# CG1961, apyrase, Drosophila melanogaster

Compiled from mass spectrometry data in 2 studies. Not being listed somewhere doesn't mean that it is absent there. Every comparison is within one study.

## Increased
• POLγ exonuclease-deficient mtDNA mutator vs tamas wild-type control, in fat body of third instar Drosophila melanogaster larvae: 3.5x (n=4)
• heterozygous dilp1 mutation vs mtDNA mutator alone, in whole third instar Drosophila melanogaster larvae: 1.9x (n=4)

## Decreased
• P. entomophila infection (6 h) vs uninfected, in dissected guts of adult male Drosophila melanogaster: 2x (n=5)
• P. entomophila infection (16 h) vs uninfected, in dissected guts of adult male Drosophila melanogaster: 3.6x (n=5)
• P. entomophila infection (16 h) vs uninfected, in dissected guts of adult female Drosophila melanogaster: 7.4x (n=5)